Basal complex protein BCP1 (PF3D7_1436200) in Plasmodium falciparum [Q8ILA2]

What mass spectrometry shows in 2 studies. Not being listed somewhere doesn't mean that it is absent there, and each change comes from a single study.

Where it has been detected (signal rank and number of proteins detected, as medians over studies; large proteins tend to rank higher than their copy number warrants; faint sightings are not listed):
* gametocytes	#2700 of 4300 (1 study)

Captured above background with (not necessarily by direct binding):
* streptavidin pull-downs from Plasmodium falciparum PfPhIL1-BirA-GFP blood-stage parasites vs streptavidin pull-downs from Plasmodium falciparum 3D7 blood-stage parasites | PhIL1-BirA-GFP with biotin vs wild-type 3D7 with biotin | 10× (n=2)
* streptavidin pull-downs from Plasmodium falciparum PfPhIL1-BirA-GFP blood-stage parasites, biotinylated peptide eluate vs streptavidin pull-downs from Plasmodium falciparum 3D7 blood-stage parasites, biotinylated peptide eluate | PhIL1-BirA-GFP with biotin vs wild-type 3D7 with biotin | 19× (n=2)